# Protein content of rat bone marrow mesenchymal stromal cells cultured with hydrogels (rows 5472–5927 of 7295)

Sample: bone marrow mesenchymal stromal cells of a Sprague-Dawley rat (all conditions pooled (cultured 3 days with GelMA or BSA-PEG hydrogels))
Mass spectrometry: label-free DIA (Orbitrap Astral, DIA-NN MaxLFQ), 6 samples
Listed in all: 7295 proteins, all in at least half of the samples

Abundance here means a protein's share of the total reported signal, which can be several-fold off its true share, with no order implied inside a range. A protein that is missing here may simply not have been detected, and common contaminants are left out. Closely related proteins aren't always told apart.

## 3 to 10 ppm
A0JPQ7, Uncharacterized protein C19orf47 homolog
AABR07028262.1, DUF3496 domain-containing protein
Aarsd1, Alanyl-tRNA editing protein Aarsd1
Aasdhppt, L-aminoadipate-semialdehyde dehydrogenase-phosphopantetheinyl transferase
Abcb5, ATP binding cassette subfamily B member 5
Abcb8, Mitochondrial potassium channel ATP-binding subunit
Abcc10, ATP binding cassette subfamily C member 10
Abcd1, ATP-binding cassette sub-family D member 1
Abhd17a, Alpha/beta hydrolase domain-containing protein 17A
Acbd6, Acyl-CoA-binding domain-containing protein 6
Acp5, Tartrate-resistant acid phosphatase type 5
Adam33, ADAM metallopeptidase domain 33
Adar, Double-stranded RNA-specific adenosine deaminase
Adgra2, Adhesion G protein-coupled receptor A2
Adi1, Acireductone dioxygenase
Aff4, ALF transcription elongation factor 4
Ago3, Argonaute RISC catalytic component 3
Ahdc1, AT hook, DNA binding motif, containing 1
Aig1, Androgen-induced 1
Akr1e2, 1,5-anhydro-D-fructose reductase
Alg13, UDP-N-acetylglucosamine transferase subunit ALG13
Alkbh5, RNA demethylase ALKBH5
Angpt1, Angiopoietin-1
Ankh, ANKH inorganic pyrophosphate transport regulator
Ankhd1, Eukaryotic translation initiation factor 4E binding protein 3
Ankib1, RBR-type E3 ubiquitin transferase
Ankrd40, Ankyrin repeat domain 40
Ankrd44, Ankyrin repeat domain 44
Ankrd50, Ankyrin repeat domain containing 50
Ankzf1, Ankyrin repeat and zinc finger peptidyl tRNA hydrolase 1
Arhgap6, Rho GTPase activating protein 6
Arhgef10l, Rho guanine nucleotide exchange factor 10 like
Arhgef5, Rho guanine nucleotide exchange factor 5
Arid2, AT-rich interaction domain 2
Arsk, Arylsulfatase K
Ascc1, Activating signal cointegrator 1 complex subunit 1
Atg4a, Cysteine protease
Atl1, Atlastin-1
Atrn, Attractin
Atxn1l, Ataxin 1-like
Atxn7l3b, Ataxin 7-like 3B
Aven, Apoptosis and caspase activation inhibitor
B0BNC9, Quinone oxidoreductase-like protein 2
B3galnt1, UDP-GalNAc:beta-1,3-N-acetylgalactosaminyltransferase 1
Baz1a, Bromodomain adjacent to zinc finger domain, 1A
Bcas3, BCAS3, microtubule associated cell migration factor
Bcl10, B-cell lymphoma/leukemia 10
Bcr, Breakpoint cluster region protein
Bfar, Bifunctional apoptosis regulator
Bloc1s5, Biogenesis of lysosome-related organelles complex 1 subunit 5
Bltp3a, Bridge-like lipid transfer protein family member 3A
Bnip3, BCL2 interacting protein 3
Bod1, Biorientation of chromosomes in cell division protein 1
Bok, Bcl-2-related ovarian killer protein
Brd7, Bromodomain containing 7
Brms1l, BRMS1 like transcriptional repressor
Brox, BRO1 domain-containing protein BROX
C12h12orf43, Protein CUSTOS
C1h19orf12, Similar to CG3740-PA
C5h1orf122, Similar to human chromosome 1 open reading frame 122
Cacul1, CDK2-associated and cullin domain-containing protein 1
Calcoco1, Calcium-binding and coiled-coil domain-containing protein 1
Caskin2, Cask-interacting protein 2
Casp1, Caspase-1
Castor1, Cytosolic arginine sensor for mTORC1 subunit 1
Ccdc127, Coiled-coil domain-containing protein 127
Ccdc88a, Coiled coil domain containing 88A
Ccnk, Ccnk protein
Cd248, Endosialin
Cd55, CD55 molecule (Cromer blood group)
Cdk7, Cyclin-dependent kinase 7
Cebpz, CCAAT/enhancer binding protein zeta
Cend1, Cell cycle exit and neuronal differentiation protein 1
Cep290, Centrosomal protein 290
Cep43, Centrosomal protein 43
Ces1dl1, Carboxylic ester hydrolase
Cfap418, Cilia- and flagella-associated protein 418
Chchd1, Coiled-coil-helix-coiled-coil-helix domain containing 1
Chd1, DNA helicase
Chst11, Carbohydrate sulfotransferase 11
Cluh, Clustered mitochondria protein homolog
Cog1, Conserved oligomeric Golgi complex subunit 1
Commd1, COMM domain-containing protein 1
Cop1, COP1, E3 ubiquitin ligase
Coq3, Ubiquinone biosynthesis O-methyltransferase, mitochondrial
Cox19, Cytochrome c oxidase assembly protein COX19
Cpne8, Copine 8
Cpt1c, Palmitoyl thioesterase CPT1C
Crebbp, Histone lysine acetyltransferase CREBBP
Crot, Peroxisomal carnitine O-octanoyltransferase
Csmd2, CUB and Sushi multiple domains 2
Ctdsp1, protein-serine/threonine phosphatase
Cyp2u1, Cytochrome P450 2U1
Dcbld2, Discoidin, CUB and LCCL domain-containing protein 2
Dcp2, M7GpppN-mRNA hydrolase-like
Ddx10, ATP-dependent RNA helicase
Ddx31, ATP-dependent RNA helicase
Dhrsx, Dehydrogenase/reductase X-linked
Dhx38, RNA helicase
Dlc1, Rho GTPase-activating protein 7
Dmac2l, ATP synthase subunit s, mitochondrial
Dmap1, DNA methyltransferase 1-associated protein 1
Dnaja4, DnaJ (Hsp40) homolog, subfamily A, member 4
Dnajb2, DnaJ heat shock protein family (Hsp40) member B2
Dnajc30, DnaJ (Hsp40) homolog, subfamily C, member 30
Dtx3, E3 ubiquitin-protein ligase
Ears2, Nondiscriminating glutamyl-tRNA synthetase EARS2, mitochondrial
Ecm1, Extracellular matrix protein 1
Eed, Embryonic ectoderm development
Eef1akmt4, EEF1A lysine methyltransferase 4
Eepd1, Endonuclease/exonuclease/phosphatase family domain-containing protein 1
Efcab14, EF-hand calcium binding domain 14
Efnb2, Ephrin B2
Eif4e2, Cholinergic receptor nicotinic gamma subunit
Engase, mannosyl-glycoprotein endo-beta-N-acetylglucosaminidase
ENSRNOG00000064132, Uncharacterized protein
ENSRNOG00000066572, Ig-like domain-containing protein
Ercc1, ERCC excision repair 1, endonuclease non-catalytic subunit
Ercc2, General transcription and DNA repair factor IIH helicase subunit XPD
Erf, Ets2 repressor factor
Errfi1, ERBB receptor feedback inhibitor 1
Exosc10, Exosome component 10
Fam120b, Family with sequence similarity 120B
Fam177a1, Family with sequence similarity 177, member A1
Fam193a, Family with sequence similarity 193, member A
Fer, Tyrosine-protein kinase Fer
Fgfr3, Fibroblast growth factor receptor
Fgr, Tyrosine-protein kinase Fgr
Fkrp, Ribitol-5-phosphate transferase
Fmo5, Flavin-containing monooxygenase 5
Fnbp1l, Formin-binding protein 1-like
Fosl2, Fos-related antigen 2
Foxk2, Forkhead box K2
Frmd6, FERM domain containing 6
Gatc, Glutamyl-tRNA(Gln) amidotransferase subunit C, mitochondrial
Gdpd1, Lysophospholipase D GDPD1
Gemin4, Gem (nuclear organelle) associated protein 4
Gfra1, GDNF family receptor alpha-1
Gga3, ADP-ribosylation factor-binding protein GGA3
Gle1, mRNA export factor GLE1
Gnpat, Dihydroxyacetone phosphate acyltransferase
Gnptab, N-acetylglucosamine-1-phosphate transferase subunits alpha and beta
Gorab, RAB6-interacting golgin
Gpalpp1, GPALPP motifs-containing protein 1
Gpr89b, G protein-coupled receptor 89B
Grb14, Growth factor receptor-bound protein 14
Gtf2h1, General transcription factor IIH subunit 1
Gtf2h2, General transcription factor IIH subunit 2
Gtf2h3, General transcription factor IIH subunit 3
Gtf2h5, General transcription and DNA repair factor IIH subunit TFB5
Gtf3c4, General transcription factor IIIC subunit 4
Guf1, GTP binding elongation factor GUF1
Habp4, Intracellular hyaluronan-binding protein 4
Hars2, histidine--tRNA ligase
Hdac6, Histone deacetylase 6
Herpud1, Homocysteine inducible ER protein with ubiquitin like domain 1
Hira, Protein HIRA
Hmcn1, Hemicentin 1
Hmgxb4, HMG-box containing 4
Hopx, Homeodomain-only protein
Hoxc10, Homeobox protein Hox-C10
Hsd3b7, Hydroxy-delta-5-steroid dehydrogenase, 3 beta- and steroid delta-isomerase 7
Ift20, Intraflagellar transport 20
Igfbp3, Insulin-like growth factor-binding protein 3
Igtp, Interferon gamma induced GTPase
Impa2, Inositol monophosphatase 2
Ints14, Integrator complex subunit 14
Ints2, Integrator complex subunit 2
Ints4, Integrator complex subunit 4
Iqgap3, IQ motif containing GTPase activating protein 3
Irak4, Interleukin-1 receptor-associated kinase 4
Irs2, Insulin receptor substrate 2
Isg20l2, Interferon-stimulated 20 kDa exonuclease-like 2
Jmjd1c, Jumonji domain containing 1C
Jmjd8, JmjC domain-containing protein 8
Kat7, Histone acetyltransferase KAT7
Kctd12b, Similar to potassium channel tetramerisation domain containing 12b
Kctd15, Potassium channel tetramerization domain containing 15
Kctd18, Potassium channel tetramerization domain containing 18
Kdm5a, [histone H3]-trimethyl-L-lysine(4) demethylase
Kdm5b, [histone H3]-trimethyl-L-lysine(4) demethylase
Kidins220, Kinase D-interacting substrate of 220 kDa
Kif16b, Kinesin family member 16B
Kifap3, Kinesin-associated protein 3
Kifbp, KIF-binding protein
Kifc3, Kinesin-like protein
Kin, Kin17 DNA and RNA binding protein
Lcmt1, Leucine carboxyl methyltransferase 1
Ldb1, LIM domain binding 1
Leng9, Leukocyte receptor cluster member 9
Lhfpl6, LHFPL tetraspan subfamily member 6 protein
LOC100363472, Nuclear receptor-binding factor 2-like
LOC102546572, Zinc finger protein 709-like
LOC120102832, RNA-binding protein 12B-A-like
Lrsam1, Leucine rich repeat and sterile alpha motif containing 1
Lsamp, Limbic system-associated membrane protein
Lysmd3, LysM and putative peptidoglycan-binding domain-containing protein 3
Mad2l1, Mitotic arrest deficient 2 like 1
Map3k7, Mitogen-activated protein kinase kinase kinase 7
Mapk9, Stress-activated protein kinase JNK
Mboat1, Membrane bound O-acyltransferase domain containing 1
Mbtps1, Membrane-bound transcription factor site-1 protease
Mcm2, DNA replication licensing factor MCM2
Mcmbp, Mini-chromosome maintenance complex-binding protein
Mcub, Calcium uniporter regulatory subunit MCUb
Megf9, Multiple EGF-like-domains 9
Memo1, Protein MEMO1
Mfap1a, Microfibrillar-associated protein 1A
Mfsd8, Major facilitator superfamily domain containing 8
Mgst3, Microsomal glutathione S-transferase 3
Mief2, Mitochondrial elongation factor 2
Mien1, Migration and invasion enhancer 1
Mif4gd, MIF4G domain-containing protein
Mnat1, CDK-activating kinase assembly factor MAT1
Morf4l2, Mortality factor 4-like protein 2
Mospd1, Motile sperm domain-containing protein 1
Mov10, RNA helicase
Mpdz, Multiple PDZ domain crumbs cell polarity complex component
Mpv17l2, Mpv17-like protein 2
Mrpl17, Large ribosomal subunit protein bL17m
Mrpl20, Mitochondrial ribosomal protein L20
Mrpl34, Large ribosomal subunit protein bL34m
Mrpl48, Mitochondrial ribosomal protein L48
Mrpl51, Large ribosomal subunit protein mL51
Mtmr9, Myotubularin related protein 9
Mtpap, Mitochondrial poly(A) polymerase
Musk, Muscle, skeletal receptor tyrosine protein kinase
Mycn, N-myc proto-oncogene protein
Myd88, Myeloid differentiation primary response protein MyD88
Myo10, Unconventional myosin-X
Myo9a, Myosin IXA
Naaladl2, N-acetylated alpha-linked acidic dipeptidase-like 2
Nacc1, Nucleus accumbens-associated protein 1
Nanp, N-acylneuraminate-9-phosphatase
Napb, Beta-soluble NSF attachment protein
Nat1, Arylamine N-acetyltransferase 1
Nde1, Nuclear distribution protein nudE homolog 1
Nectin1, Nectin cell adhesion molecule 1
Ngdn, Neuroguidin
Nkap, NF-kappa-B-activating protein
Nkapd1, NKAP domain containing 1
Nol8, Nucleolar protein 8
Nop58, NOP58 ribonucleoprotein
Nop9, NOP9 nucleolar protein
Nr3c1, Glucocorticoid receptor
Nrbf2l1, Similar to nuclear receptor binding factor 2
Nrbp2, Nuclear receptor binding protein 2
Nrf1, Nrf1 protein
Nt5c3b, 7-methylguanosine phosphate-specific 5'-nucleotidase
Ntng2, Netrin G2
Nudt16, U8 snoRNA-decapping enzyme
Nudt8, Nudix hydrolase 8
Nup42, Nucleoporin NUP42
Nvl, Nuclear VCP-like
Oaf, Out at first protein homolog
Oga, O-GlcNAcase
Orc2, Origin recognition complex subunit 2
Ormdl2, ORM1-like protein
Ormdl3, ORM1-like protein 3
Osgepl1, tRNA N6-adenosine threonylcarbamoyltransferase, mitochondrial
Osmr, Oncostatin-M-specific receptor subunit beta
Oxa1l, OXA1L, mitochondrial inner membrane protein
Paip2b, Poly(A) binding protein interacting protein 2B
Palmd, Palmdelphin
Pard3b, Par-3 family cell polarity regulator beta
Pard6g, Par-6 family cell polarity regulator gamma
Patl1, Protein PAT1 homolog 1
Pcdhgb7, Protocadherin gamma subfamily A, 5
Pcif1, Phosphorylated CTD interacting factor 1
Pdk2, [Pyruvate dehydrogenase (acetyl-transferring)] kinase isozyme 2, mitochondrial
Pdpk1, 3-phosphoinositide-dependent protein kinase 1
Pdxk, Pyridoxal kinase
Pdzd11, PDZ domain-containing protein 11
Pdzrn3, PDZ domain containing RING finger 3
Pex16, Peroxisomal membrane protein PEX16
Pgap1, GPI inositol-deacylase
Phactr4, Phosphatase and actin regulator 4
Phax, Phosphorylated adapter RNA export protein
Phf2, PHD finger protein 2
Phf3, PHD finger protein 3
Phip, Pleckstrin homology domain interacting protein
Phykpl, 5-phosphohydroxy-L-lysine phospho-lyase
Pigg, GPI ethanolamine phosphate transferase 2
Pign, GPI ethanolamine phosphate transferase 1
Pigw, Glucosaminyl-phosphatidylinositol-acyltransferase PIGW
Pih1d1, PIH1 domain-containing protein 1
Pla2g4a, Phospholipase A2
Plaur, Urokinase plasminogen activator surface receptor
Plpp6, Polyisoprenoid diphosphate/phosphate phosphohydrolase PLPP6
Polr1g, RNA polymerase I subunit G
Polr3b, DNA-directed RNA polymerase subunit beta
Polr3c, DNA-directed RNA polymerase III subunit RPC3
Polr3e, RNA polymerase III subunit E
Pomgnt1, Protein O-linked-mannose beta-1,2-N-acetylglucosaminyltransferase 1
Pop7, Ribonuclease P protein subunit p20
Ppp1r14a, Protein phosphatase 1 regulatory subunit 14A
Ppp1r14c, Protein phosphatase 1 regulatory subunit 14C
Prdm2, PR domain zinc finger protein 2
Prepl, Prolyl endopeptidase-like
Prickle2, Prickle planar cell polarity protein 2
Prkcd, Protein kinase C delta type
Prmt3, Protein arginine N-methyltransferase 3
Prodh, Proline dehydrogenase
Psmg3, Proteasome assembly chaperone 3
Ptpn14, Tyrosine-protein phosphatase non-receptor type
Ptprs, Receptor-type tyrosine-protein phosphatase S
Pus1, Pseudouridylate synthase 1 homolog
Qrsl1, Glutamyl-tRNA(Gln) amidotransferase subunit A, mitochondrial
R3hdm1, R3H domain containing 1
Rab20, RAB20, member RAS oncogene family
Rab27a, Ras-related protein Rab-27A
Rab28, Ras-related protein Rab-28
Rab38, Ras-related protein Rab
Ranbp10, RAN binding protein 10
Rassf8, Ras association domain family member 8
Rbm7, RNA binding motif protein 7
Rbsn, Rabenosyn, RAB effector
Rcor1, REST corepressor 1
Rdh13, Retinol dehydrogenase 13
Rfc2, Replication factor C subunit 2
Rfk, riboflavin kinase
Rfx1, Regulatory factor X1
Rgp1, RGP1 homolog, RAB6A GEF complex partner 1
Rgs17, Regulator of G-protein signaling 17
Rgs3, Regulator of G-protein signaling 3
Rhoq, Rho-related GTP-binding protein RhoQ
Rin1, Ras and Rab interactor 1
Rlf, RLF zinc finger
Rnasel, Ribonuclease L
Rnf25, Ring finger protein 25
Romo1, Reactive oxygen species modulator 1
Rps6ka5, Ribosomal protein S6 kinase
Rps6kc1, non-specific serine/threonine protein kinase
Rrp8, Ribosomal RNA-processing protein 8
Rsbn1l, Round spermatid basic protein 1-like
Rsrc1, Serine/Arginine-related protein 53
Samd9l1, Sterile alpha motif domain containing 9-like
Sap30l, SAP30-like
Sbf2, SET binding factor 2
Scaf4, SR-related CTD-associated factor 4
Scara5, Scavenger receptor class A member 5
Scin, Scinderin
Scly, Selenocysteine lyase
Sdad1, Protein SDA1 homolog
Sema3b, Semaphorin 3B
Setd1a, SET domain containing 1A, histone lysine methyltransferase
Setd5, SET domain containing 5
Sh3bp1, SH3 domain-binding protein 1
Sh3bp4, SH3-domain binding protein 4
Sipa1, Signal-induced proliferation-associated 1
Slc25a23, Solute carrier family 25 member 23
Slc25a46, Mitochondrial outer membrane protein SLC25A46
Slc35a2, Solute carrier family 35 member A2
Slc35f6, Solute carrier family 35 member F6
Slc36a1, Proton-coupled amino acid transporter 1
Slc39a11, Zinc transporter ZIP11
Slc41a3, Solute carrier family 41 member 3
Slc4a2, Anion exchange protein 2
Slc4a4, Anion exchange protein
Slc5a3, Solute carrier family 5 member 3
Slc7a6, Y+L amino acid transporter 2
Smn1, Survival motor neuron protein
Snrpn-ps4, Small nuclear ribonucleoprotein-associated protein
Snx15, Sorting nexin-15
Sort1, Sortilin
Sowahc, Sosondowah ankyrin repeat domain family member C
Sp3, Sp3 transcription factor
Spata13, Spermatogenesis associated 13
Sphk1, Sphingosine kinase 1
Srcap, Snf2-related CREBBP activator protein
Srpk2, non-specific serine/threonine protein kinase
Ssc5d, Scavenger receptor cysteine rich family member with 5 domains
St3gal2, CMP-N-acetylneuraminate-beta-galactosamide-alpha-2,3-sialyltransferase 2
Stard3nl, STARD3 N-terminal like
Stat2, Signal transducer and activator of transcription
Stk11, Serine/threonine-protein kinase STK11
Stx2, Syntaxin-2
Suds3, SDS3 homolog, SIN3A corepressor complex component
Sugp2, SURP and G patch domain containing 2
Syce2, Phenylalanine--tRNA ligase alpha subunit
Tab2, TGF-beta-activated kinase 1 and MAP3K7-binding protein 2
Taf4, TATA-box binding protein associated factor 4
Taf6, Transcription initiation factor TFIID subunit 6
Tars3, threonine--tRNA ligase
Tbc1d17, TBC1 domain family, member 17
Tbc1d20, TBC1 domain family, member 20
Tbk1, TANK-binding kinase 1
Tdrp, Testis development-related protein
Tenm3, Teneurin transmembrane protein 3
Tfeb, Transcription factor EB
Timm22, Mitochondrial import inner membrane translocase subunit Tim22
Timmdc1, Complex I assembly factor TIMMDC1, mitochondrial
Tll1, Metalloendopeptidase
Tm2d2, TM2 domain-containing protein 2
Tm2d3, TM2 domain-containing protein 3
Tmed8, Transmembrane p24 trafficking protein family member 8
Tmem132a, Transmembrane protein 132A
Tmem175, Endosomal/lysosomal proton channel TMEM175
Tmem223, Transmembrane protein 223
Tmem62, Transmembrane protein 62
Tmem70, Transmembrane protein 70
Tnfrsf22, Tumor necrosis factor receptor superfamily, member 22
Tnk2, Activated CDC42 kinase 1
Tomm40l, Mitochondrial import receptor subunit TOM40B
Tor2a, Torsin-2A
Tor4a, Torsin family 4, member A
Tpcn1, Two pore calcium channel protein 1
Traf3, TNF receptor-associated factor
Trafd1, TRAF-type zinc finger domain-containing protein 1
Tram1, Translocating chain-associated membrane protein 1
Trappc9, Trafficking protein particle complex subunit 9
Trim26, Tripartite motif-containing protein 26
Trps1, Transcriptional repressor GATA binding 1
Tsc22d2, TSC22 domain family, member 2
Ttc21b, Tetratricopeptide repeat domain 21B
Ttc9c, Tetratricopeptide repeat protein 9C
Twf2, Twinfilin actin-binding protein 2
Uaca, Uveal autoantigen with coiled-coil domains and ankyrin repeats
Ube2e1, E2 ubiquitin-conjugating enzyme
Ube2g1, Ubiquitin-conjugating enzyme E2 G1
Ubxn6, UBX domain protein 6
Uqcc3, Ubiquinol-cytochrome-c reductase complex assembly factor 3
Uqcc4, Ubiquinol-cytochrome c reductase complex assembly factor 4
Usp45, Ubiquitin carboxyl-terminal hydrolase
Usp46, Ubiquitin carboxyl-terminal hydrolase 46
Utp25, U3 small nucleolar RNA-associated protein 25 homolog
Vars2, Valine--tRNA ligase, mitochondrial
Virma, Vir like m6A methyltransferase associated
Vldlr, Very low-density lipoprotein receptor
Wdr20, WD repeat domain 20
Wdr37, WD repeat-containing protein 37
Wdr6, tRNA (34-2'-O)-methyltransferase regulator WDR6
Wipi1, WD repeat domain, phosphoinositide interacting 1
Wrap53, Telomerase Cajal body protein 1
Wrn, DNA helicase
Wwc2, WW and C2 domain containing 2
Xpo4, Exportin-4
Xpo5, Exportin 5
Yrdc, Threonylcarbamoyl-AMP synthase
Ythdc2, RNA helicase
Zbtb16, Promyelocytic leukemia zinc finger protein
Zeb1, Zinc finger E-box-binding homeobox 1
Zfp36l2, mRNA decay activator protein ZFP36
Zfp516, Zinc finger protein 516
Zfp524, Zinc finger protein 524
Zfp592, Zinc finger protein 592
Zfp593, Zinc finger protein 593
Zfp609, Zinc finger protein 609
Zfp800, Zinc finger protein 800
Zfpm1, Zinc finger protein, multitype 1
Zhx2, Zinc fingers and homeoboxes protein 2
Zmiz1, Zinc finger, MIZ-type containing 1
Znf22, Zinc finger protein 22
Znf622, Cytoplasmic 60S subunit biogenesis factor ZNF622
Znfx1, Zinc finger, NFX1-type containing 1
Znhit6, Zinc finger, HIT-type containing 6